== Staphylococcus aureus SAOUHSC_01833, D-3-phosphoglycerate dehydrogenase [Q2FXK1] ==

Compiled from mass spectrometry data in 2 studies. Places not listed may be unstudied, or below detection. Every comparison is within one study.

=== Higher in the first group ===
• ciprofloxacin-resistant Staphylococcus aureus (strain NCTC 8325 background) | A549 cell infection environment vs TSB medium | 4.9× (n=3)

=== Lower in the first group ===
• ciprofloxacin-resistant Staphylococcus aureus (strain NCTC 8325 background) vs ciprofloxacin-sensitive Staphylococcus aureus (strain NCTC 8325 background) | ciprofloxacin-resistant vs ciprofloxacin-sensitive strain, both in TSB medium | 3.6× (n=3)
• Staphylococcus aureus USA300 JE2 strains grown in Mueller-Hinton broth | monensin-resistant mutant 1 vs susceptible parent strain | 2× (n=2)
• Staphylococcus aureus USA300 JE2 strains grown in Mueller-Hinton broth | monensin-resistant mutant 2 vs susceptible parent strain | 2.3× (n=2)
• Staphylococcus aureus USA300 JE2 strains grown in Mueller-Hinton broth | monensin-resistant mutant 3 vs susceptible parent strain | 2.6× (n=2)
• Staphylococcus aureus USA300 JE2 strains grown in Mueller-Hinton broth | monensin-resistant mutant 4 vs susceptible parent strain | 2.2× (n=2)